**ALDOA (Fructose-bisphosphate aldolase), Gallus gallus**

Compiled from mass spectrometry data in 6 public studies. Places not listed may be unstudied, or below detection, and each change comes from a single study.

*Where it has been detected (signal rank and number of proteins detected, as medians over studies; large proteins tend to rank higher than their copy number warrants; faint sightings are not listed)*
• embryonic fibroblasts [rank 120 of 2300 (1 study)]
• breast muscle [rank 50 of 400 (1 study)]
• brain [rank 330 of 6300 (1 study)]
• blood plasma [rank 180 of 660 (1 study)]
• liver [rank 760 of 5300 (1 study)]
• DT40 cells [rank 1600 of 4100 (1 study)]